## PALS2 (Protein PALS2), Homo sapiens [Q9NZW5] (entries 1 to 228 of 684)

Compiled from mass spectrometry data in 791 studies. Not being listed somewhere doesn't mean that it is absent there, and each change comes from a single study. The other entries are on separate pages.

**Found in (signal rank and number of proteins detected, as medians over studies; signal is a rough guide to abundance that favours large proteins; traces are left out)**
Hep3B2.1-7 cells	no. 310 of 6600 (1 study)
prefrontal cortex	no. 650 of 8500 (1 study)
anterior lens capsule	no. 550 of 5500 (1 study)
CA1 region of hippocampus	no. 580 of 5300 (1 study)
osteosarcoma cells	no. 700 of 7100 (1 study)
Huh7 cells (Homo sapiens with SARS coronavirus)	no. 800 of 6500 (1 study)
stem cell-derived cerebral organoids	no. 780 of 5600 (1 study)
embryonic stem cells	no. 890 of 7100 (6 studies, 580 to 1700)
trigeminal ganglion	no. 510 of 2300 (1 study)
valve interstitial cells	no. 950 of 7600 (1 study)
GSC456 glioblastoma stem cells	no. 920 of 7000 (1 study)
293T cells (Homo sapiens with Severe acute respiratory syndrome coronavirus 2)	no. 960 of 7600 (1 study)
SNU-C5 cells (Homo sapiens with Escherichia coli)	no. 1200 of 9100 (1 study)
Huh7 cells (Homo sapiens with Severe acute respiratory syndrome coronavirus 2)	no. 970 of 5900 (2 studies, 690 to 1300)
hippocampal graft (Homo sapiens with Mus musculus)	no. 1100 of 7600 (1 study)
frontal cortex	no. 810 of 3900 (4 studies, 750 to 1500)
SNU-C5 cells	no. 1200 of 8000 (1 study)
temporal cortex	no. 900 of 4800 (2 studies, 830 to 960)
premotor cortex	no. 800 of 3700 (1 study)
Huh7 cells (Homo sapiens with MERS coronavirus)	no. 1100 of 6900 (1 study)
UMRC-2 cells	no. 640 of 2400 (1 study)
sensorimotor cortex	no. 740 of 3200 (1 study)
hESC-derived organoids	no. 1100 of 7200 (1 study)
middle temporal gyrus	no. 770 of 3200 (1 study)
mesangial cells	no. 1100 of 6800 (1 study)
NB1 cells	no. 1200 of 8300 (2 studies, 750 to 1700)
KYSE-270 cells	no. 1300 of 8300 (1 study)
RC-K8 cells	no. 1200 of 7800 (1 study)
SNU-423 cells	no. 1100 of 6600 (1 study)
dentate gyrus	no. 980 of 4900 (1 study)
cultured adipocytes	no. 1100 of 6000 (1 study)
A549 cells (Homo sapiens with Simian adenovirus Y25 with Severe acute respiratory syndrome coronavirus 2)	no. 1100 of 6400 (1 study)
HCCLM3 cells	no. 1100 of 5800 (1 study)
NCI-H929 cells	no. 1400 of 8500 (1 study)
cerebral cortex	no. 1100 of 5500 (5 studies, 1000 to 1700)
bone marrow mesenchymal stem cells	no. 1200 of 7100 (1 study)
blood	no. 870 of 3400 (1 study)
Flp-In T-REx 293 cells	no. 1400 of 8300 (1 study)
CD34+ hematopoietic stem/progenitor cells	no. 1300 of 7000 (1 study)
Purkinje cells	no. 880 of 3400 (1 study)
osteoblasts	no. 1300 of 7100 (1 study)
DAOY cells	no. 1200 of 5900 (2 studies, 900 to 1400)
induced pluripotent stem cells	no. 1300 of 7200 (19 studies, middle half 1000 to 1600)
H4 cells	no. 1100 of 5100 (1 study)
cartilage chondrocytes	no. 870 of 3100 (1 study)
proximal tubular epithelial cells	no. 1300 of 6400 (1 study)
hippocampus	no. 1000 of 4100 (4 studies, 530 to 1400)
KMS-34 cells	no. 1100 of 4700 (1 study)
nasal mucosa	no. 1000 of 4000 (1 study)
iPSC-derived podocytes	no. 970 of 3400 (1 study)
iPSC-derived cardiac cells	no. 1400 of 6800 (1 study)
T2 cells	no. 1200 of 4700 (1 study)
cancer cell lines	no. 1400 of 6900 (2 studies, 1200 to 1700)
brain	no. 1200 of 4700 (5 studies, 860 to 1900)
JJN-3 cells	no. 1600 of 8400 (1 study)
perirhinal cortex	no. 1200 of 4900 (1 study)
kidney tubules	no. 1200 of 5000 (1 study)
substantia nigra	no. 1300 of 5000 (2 studies, 830 to 1700)
testis	no. 1100 of 3900 (2 studies, 1000 to 1200)
K029A cells	no. 1500 of 6600 (1 study)
HEK293 Flp-In cells	no. 1700 of 8400 (1 study)
giant cell tumor of bone cells	no. 1500 of 7000 (1 study)
A375R cells	no. 1400 of 5600 (1 study)
AML cells	no. 1400 of 6200 (2 studies, 1200 to 1600)
SK-MEL-2 cells	no. 1500 of 6600 (1 study)
NT2-D1 cells	no. 1300 of 4800 (1 study)
exocrine pancreas	no. 1500 of 6700 (1 study)
KCNR cells	no. 1800 of 8700 (1 study)
skull bone marrow	no. 1200 of 4300 (1 study)
iPSC-derived cardiomyocytes	no. 1500 of 6400 (4 studies, 1100 to 2500)
MAST109 cells	no. 1800 of 8700 (1 study)
U2OS cells	no. 1600 of 6600 (13 studies, middle half 1000 to 2300)
DKFZ-BT40 cells	no. 1400 of 5600 (1 study)
brainstem	no. 1200 of 4000 (1 study)
DKFZ-BT66 cells	no. 1500 of 5700 (1 study)
olfactory bulb	no. 1100 of 3000 (2 studies, 980 to 1200)
Kasumi-1 cells	no. 1300 of 4500 (3 studies, 990 to 2600)
SW480 cells	no. 1600 of 6700 (8 studies, middle half 1500 to 1800)
articular chondrocytes	no. 1700 of 7200 (1 study)
subcutaneous adipose tissue	no. 1400 of 4800 (2 studies, 260 to 2500)
brain organoids (Homo sapiens with Oropouche virus)	no. 1400 of 5200 (1 study)
pancreatic islets	no. 1400 of 4700 (3 studies, 560 to 2000)
LM2 cells	no. 1700 of 7400 (1 study)
SU.86.86 cells	no. 1800 of 7900 (1 study)
astrocytes	no. 1500 of 5600 (1 study)
HL-60 cells	no. 1500 of 5500 (4 studies, 1200 to 2500)
A-498 cells	no. 1500 of 5300 (2 studies, 920 to 2100)
pancreatic neuroendocrine neoplasm	no. 1700 of 7000 (1 study)
KBM-7 cells	no. 1800 of 7500 (1 study)
ARPE-19 cells	no. 1700 of 6600 (2 studies, 1300 to 2000)
induced neurons	no. 1700 of 6700 (4 studies, 1200 to 2400)
RD cells	no. 1800 of 7700 (2 studies, 1700 to 2000)
dorsolateral prefrontal cortex	no. 1100 of 2800 (1 study)
glioblastoma cells	no. 1800 of 7200 (3 studies, 820 to 3300)
meningioma	no. 830 of 1600 (2 studies, 660 to 1000)
MEL202 R625G-DEG cells	no. 1900 of 7900 (1 study)
iPSC-derived astrocytes	no. 1700 of 6800 (4 studies, 1400 to 2400)
293T cells	no. 1500 of 5400 (2 studies, 940 to 2100)
NCI-H1568 cells	no. 1800 of 7200 (1 study)
neural progenitor cells	no. 1800 of 7300 (3 studies, 1500 to 3200)
OCI-Ly1 cells	no. 1900 of 7900 (1 study)
Huh7 cells	no. 1800 of 7300 (10 studies, middle half 920 to 2000)
kidney tubulointerstitium	no. 1800 of 6800 (1 study)
A549 cells	no. 1700 of 6500 (23 studies, middle half 1400 to 2500)
astrocytes (Homo sapiens with Human immunodeficiency virus 1 with Severe acute respiratory syndrome coronavirus 2)	no. 1600 of 5600 (1 study)
SW1463 cells	no. 2000 of 8600 (1 study)
Mast97 cells	no. 2000 of 8700 (1 study)
WM239A cells	no. 1800 of 7200 (1 study)
H9 embryonic stem cells	no. 1500 of 4600 (1 study)
COR-L24 cells	no. 2000 of 8500 (1 study)
iPSC-derived neurons	no. 1800 of 6900 (5 studies, 770 to 3900)
meninges	no. 1200 of 2800 (2 studies, 650 to 1700)
white matter	no. 1600 of 5200 (2 studies, 1200 to 2000)
kidney tubular epithelial cells	no. 2100 of 9200 (1 study)
cerebellum	no. 1400 of 3800 (3 studies, 1200 to 1400)
HEK293T cells	no. 1700 of 5500 (41 studies, middle half 1400 to 2000)
BE(2)-C cells	no. 1900 of 7400 (1 study)
SH-SY5Y cells	no. 1900 of 7500 (12 studies, middle half 1600 to 2400)
LNCaP AI cells	no. 1800 of 6700 (1 study)
synovial fibroblasts	no. 1700 of 6000 (1 study)
HEK293 cells	no. 1800 of 6100 (43 studies, middle half 1400 to 2200)
entorhinal cortex	no. 1600 of 4800 (1 study)
temporal lobe	no. 1400 of 3800 (1 study)
SK-N-BE(2) cells (Homo sapiens with Human alphaherpesvirus 3)	no. 1700 of 5600 (1 study)
parietal cortex	no. 1400 of 3700 (1 study)
CD4+ T cells	no. 2000 of 7700 (2 studies, 1500 to 2600)
HaCaT cells (Homo sapiens with Human alphaherpesvirus 1)	no. 1800 of 5800 (1 study)
SKM-1 cells	no. 1800 of 6000 (1 study)
glioblastoma stem cells	no. 1200 of 2500 (1 study)
temporal artery	no. 1500 of 4200 (1 study)
A549-ACE2 cells (Homo sapiens with Severe acute respiratory syndrome coronavirus 2)	no. 1800 of 5700 (3 studies, 1200 to 2800)
LP-1 cells	no. 2100 of 8100 (1 study)
intrahepatic cholangiocarcinoma cell lines	no. 1200 of 2700 (1 study)
N/TERT-1 keratinocytes	no. 2000 of 6900 (1 study)
pluripotent stem cells	no. 1800 of 5600 (1 study)
T-REx-293 cells	no. 2000 of 7100 (2 studies, 1900 to 2100)
LNCaP cells	no. 1900 of 6300 (5 studies, 1200 to 4300)
synovial membrane	no. 2000 of 7000 (1 study)
pericytes	no. 1900 of 6500 (1 study)
astrocytes (Homo sapiens with Severe acute respiratory syndrome coronavirus 2)	no. 1800 of 5600 (1 study)
A549-ACE2 cells	no. 1800 of 5700 (3 studies, 1200 to 2600)
KG-1a cells	no. 1800 of 6000 (1 study)
differentiated neural progenitor cells	no. 1800 of 5900 (1 study)
HAP1 cells	no. 2000 of 7100 (10 studies, middle half 1800 to 2400)
embryoid bodies	no. 2000 of 7200 (1 study)
DU145 cells	no. 1900 of 6200 (2 studies, 1800 to 2000)
SW1710 cells	no. 1200 of 2500 (1 study)
infected red blood cells (Plasmodium falciparum with Homo sapiens)	no. 1100 of 1900 (1 study)
thoracic aorta	no. 2000 of 6800 (1 study)
VM-Cub-1 cells	no. 1200 of 2400 (1 study)
induced hepatocytes	no. 1900 of 5900 (1 study)
bladder cancer cell lines	no. 1700 of 4900 (1 study)
pancreas	no. 1900 of 6200 (3 studies, 1800 to 2600)
lung	no. 2400 of 9800 (2 studies, 1700 to 3100)
Calu-3 cells (Homo sapiens with Severe acute respiratory syndrome coronavirus 2)	no. 2100 of 7400 (3 studies, 2000 to 3200)
RKO cells	no. 1800 of 5200 (9 studies, middle half 1600 to 1900)
NLF cells	no. 1500 of 3600 (1 study)
GAMG cells	no. 2100 of 7000 (2 studies, 1900 to 2200)
HD-MB03 cells	no. 1600 of 4300 (2 studies, 1500 to 1800)
Flp-In 293 cells	no. 2200 of 7700 (1 study)
MO3.13 cells	no. 1200 of 2400 (2 studies, 450 to 2000)
ERα-CALUX cells	no. 1700 of 4700 (1 study)
2-cell embryo	no. 1900 of 6100 (1 study)
Panc 10.05 cells	no. 1800 of 5500 (1 study)
germinal vesicle oocytes	no. 1900 of 6000 (1 study)
OV81.2 cells	no. 2100 of 7200 (1 study)
NCI-H23 cells	no. 1900 of 6100 (2 studies, 1500 to 2400)
occipital cortex	no. 1500 of 3800 (1 study)
Huh-7 Lunet cells	no. 1300 of 2700 (1 study)
A549-hACE2 cells (Homo sapiens with Severe acute respiratory syndrome coronavirus 2)	no. 2100 of 6700 (1 study)
A549-hACE2 cells	no. 2100 of 6700 (1 study)
renal proximal tubular epithelial cells (Homo sapiens with BK polyomavirus)	no. 2200 of 7500 (1 study)
HLE-B3 cells	no. 1700 of 4600 (1 study)
renal proximal tubular epithelial cells	no. 2200 of 7500 (1 study)
iPSC-derived neural cells	no. 2300 of 8300 (1 study)
T-ALL cells	no. 2200 of 7500 (1 study)
colorectal cancer organoids	no. 2000 of 6200 (1 study)
DLD-1 cells	no. 2400 of 8900 (3 studies, 1800 to 3400)
medulloblastoma	no. 2300 of 8200 (1 study)
pheochromocytoma cells	no. 1500 of 3600 (1 study)
SNU-387 cells	no. 2000 of 6300 (2 studies, 1900 to 2200)
SD-1 cells	no. 1900 of 5700 (1 study)
VCaP cells	no. 2000 of 6300 (2 studies, 1900 to 2200)
pancreatic cancer cells	no. 2000 of 6300 (3 studies, 2000 to 2700)
imBMEP-A cells	no. 1500 of 3500 (1 study)
medulloblastoma tumor	no. 2300 of 8300 (1 study)
SW620 cells	no. 2100 of 6700 (4 studies, 1900 to 2200)
SK-N-BE(2) cells	no. 2100 of 6600 (2 studies, 1700 to 2500)
PSN1 cells	no. 2400 of 8900 (1 study)
NCI-H1975 cells	no. 2300 of 7900 (1 study)
A375 cells	no. 2000 of 6000 (13 studies, middle half 1600 to 2400)
liver spheroids	no. 2000 of 5900 (1 study)
fibroblasts (Homo sapiens with Human betaherpesvirus 5)	no. 2200 of 6900 (1 study)
iPS cells	no. 1600 of 3800 (4 studies, 1600 to 1700)
cerebellar cortex	no. 1000 of 1500 (1 study)
RH36 cells	no. 1700 of 4300 (1 study)
glioblastoma primary cells	no. 1500 of 3200 (1 study)
U251 cells	no. 2000 of 5400 (3 studies, 1500 to 2700)
cerebral organoids	no. 2100 of 6100 (5 studies, 1600 to 3700)
iPSC-derived midbrain progenitor cells	no. 2200 of 6700 (1 study)
motor cortex	no. 1500 of 3000 (1 study)
TT cells	no. 2400 of 8100 (1 study)
NCI-H292 cells	no. 2100 of 6000 (1 study)
lentoid bodies	no. 2500 of 8700 (1 study)
cultured cancer cells	no. 2500 of 8300 (1 study)
midbrain organoids	no. 2100 of 6300 (1 study)
SW1990 cells	no. 2300 of 7000 (1 study)
MEG-01 cells	no. 2300 of 7300 (2 studies, 2100 to 2500)
MD55A3 cells	no. 2400 of 7700 (1 study)
pericytes (Homo sapiens with Severe acute respiratory syndrome coronavirus 2)	no. 2200 of 6500 (1 study)
H460 cells	no. 2200 of 6500 (1 study)
ovarian clear cell carcinoma cells	no. 2100 of 6100 (1 study)
pericytes (Homo sapiens with Human immunodeficiency virus 1 with Severe acute respiratory syndrome coronavirus 2)	no. 2200 of 6500 (1 study)
OCI-AML3 cells	no. 2000 of 5200 (2 studies, 1800 to 2200)
iPSC-derived cardiomyocyte differentiation culture	no. 1800 of 4400 (1 study)
stem cell-derived islets	no. 1900 of 4700 (1 study)
A673 cells	no. 2100 of 5900 (2 studies, 1900 to 2300)
A549 cells (Homo sapiens with Influenza A virus)	no. 2300 of 7100 (4 studies, 1700 to 3200)
HEK293A cells	no. 1800 of 4400 (1 study)
SiHa cells (Homo sapiens with Human papillomavirus type 16)	no. 1700 of 3900 (1 study)
MM.1S cells	no. 2200 of 6100 (6 studies, 1300 to 3700)
hTERT RPE-1 cells	no. 2400 of 7800 (2 studies, 2300 to 2600)
neural stem cells	no. 2500 of 8400 (2 studies, 1700 to 3400)
SaOS-2 cells	no. 2300 of 7000 (1 study)
HFFF2 cells	no. 2300 of 6700 (1 study)
trophectoderm-like cells	no. 2600 of 8600 (1 study)
naive pluripotent stem cells	no. 1800 of 4300 (1 study)
Caco-2 cells	no. 2000 of 5200 (3 studies, 1600 to 2600)